## rpp203 Large ribosomal subunit protein P2C, Schizosaccharomyces pombe

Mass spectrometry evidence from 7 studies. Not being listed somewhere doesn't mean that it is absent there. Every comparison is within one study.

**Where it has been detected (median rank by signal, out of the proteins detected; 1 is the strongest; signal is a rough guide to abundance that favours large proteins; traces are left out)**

- cultured cells; no. 340 of 1800 (4 studies, 270 to 510)

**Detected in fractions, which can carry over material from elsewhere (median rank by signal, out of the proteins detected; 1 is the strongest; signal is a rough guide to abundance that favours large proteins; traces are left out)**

- cultured cells, culture medium; no. 41 of 2800 (1 study)

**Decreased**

- phosphate-free medium for 8 h vs before starvation, in Schizosaccharomyces pombe whole-cell lysates: 1.8×
- phosphate-free medium for 12 h vs before starvation, in Schizosaccharomyces pombe whole-cell lysates: 2.1×
- phosphate-free medium for 24 h vs before starvation, in Schizosaccharomyces pombe whole-cell lysates: 2.9×

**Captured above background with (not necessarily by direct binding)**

- Hap2-GFP pull-down vs untagged control, in anti-GFP pull-downs from fission yeast cells: 2.4× (n=3)